BMP 18:0_20:4

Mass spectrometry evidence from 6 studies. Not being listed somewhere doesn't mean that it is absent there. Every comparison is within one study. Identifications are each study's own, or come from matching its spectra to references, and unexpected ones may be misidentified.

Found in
HEK293 cells (Homo sapiens); 1 study
CD8+ T cells (Mus musculus); 1 study
brain (Mus musculus); 1 study
microglia (Mus musculus); 1 study
cerebrum (Mus musculus); 1 study
spinal cord (Mus musculus); 1 study
cortex (Mus musculus); 1 study

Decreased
phosphoethanolamine (1 day) vs control medium — activated OT-I CD8+ T cells from mice expanded in culture — 2.4x (n=5)
phosphoethanolamine (3 days) vs control medium — activated OT-I CD8+ T cells from mice expanded in culture — 1.7x (n=5)
phosphoethanolamine (5 days) vs control medium — activated OT-I CD8+ T cells from mice expanded in culture — 2.1x (n=5)